Metabolites identified in pyloric caeca of a farmed Kyphosus sandwicensis on a mixed seaweed diet

Kyphosus sandwicensis is a herbivorous sea chub from Hawaii that digests seaweed with help from gut microbes. In a feeding trial, farmed fish were given a diet mixing the brown alga Sargassum and the red alga Gracilaria, and contents and tissue of the pyloric caeca, blind pouches where stomach meets intestine, were analysed by untargeted LC-MS/MS with library matching of fragment spectra.

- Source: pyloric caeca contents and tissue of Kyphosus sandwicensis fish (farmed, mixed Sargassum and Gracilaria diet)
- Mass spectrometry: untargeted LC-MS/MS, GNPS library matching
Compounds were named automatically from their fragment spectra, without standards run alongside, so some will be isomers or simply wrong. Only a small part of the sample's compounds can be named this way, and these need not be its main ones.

- Arginine
- Glu-Tyr
- Glycerophosphocholine
- Histidine
- N6-Succinyladenosine
- Tryptophan
- Tyrosine

This list comes from a single fish, so it describes one individual rather than the species. It consists mainly of amino acids (arginine, histidine, tryptophan, tyrosine) and the dipeptide Glu-Tyr, together with glycerophosphocholine and N6-succinyladenosine.